Mouse bone marrow cells: Nudt2 knockout versus wild type

Whole bone marrow cells from mice lacking Nudt2 were compared with cells from wild-type mice by label-free proteomics. NUDT2 is a Nudix hydrolase that cleaves the dinucleotide Ap4A and can remove phosphates from the triphosphorylated 5′ ends of RNA, which lets the exonuclease XRN1 degrade viral RNA. The knockout allele carries a gene-trap cassette with a polyadenylation signal after exon 1 that truncates the transcript, and homozygous mice have no obvious phenotype without infection.

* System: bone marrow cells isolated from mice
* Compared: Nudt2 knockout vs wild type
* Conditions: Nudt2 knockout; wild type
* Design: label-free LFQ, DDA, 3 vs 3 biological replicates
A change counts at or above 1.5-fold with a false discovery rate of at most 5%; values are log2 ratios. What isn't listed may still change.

Of 2374 proteins tested, none was higher and 1 lower in “Nudt2 knockout” than in “wild type”.

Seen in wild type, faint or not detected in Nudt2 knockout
gene,name,replicates detected
Nudt2,Bis(5'-nucleosyl)-tetraphosphatase [asymmetrical],3/3

Nudt2 itself was not detected in the knockout marrow, which confirms loss of the protein. Of the 2374 proteins tested, no other protein passed the test for a difference between genotypes.